Title: ACSF3 (Acyl-CoA synthetase family member 3) in Macaca fascicularis

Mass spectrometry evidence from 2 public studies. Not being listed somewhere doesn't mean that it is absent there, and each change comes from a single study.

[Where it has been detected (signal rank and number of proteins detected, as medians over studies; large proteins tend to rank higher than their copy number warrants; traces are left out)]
- liver; no. 1700 of 4300 (1 study)
- spinal cord; no. 3200 of 5200 (1 study)
- cerebral cortex; no. 3300 of 5300 (1 study)